## paxx (PAXX non-homologous end joining factor) in Danio rerio

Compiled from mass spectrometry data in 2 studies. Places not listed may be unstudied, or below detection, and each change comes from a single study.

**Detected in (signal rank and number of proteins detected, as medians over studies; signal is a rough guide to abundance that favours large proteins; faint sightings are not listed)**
sperm | rank 1800 of 4700 (1 study)
PAC2 cells | rank 4300 of 6400 (1 study)

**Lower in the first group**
day 28 (late stationary phase) vs day 4 (early exponential phase) — zebrafish PAC2 embryonic cell line cultured cells — 1.6× (n=3)
day 18 (early stationary phase) vs day 7 (mid-exponential phase) — zebrafish PAC2 embryonic cell line cultured cells — 1.7× (n=3)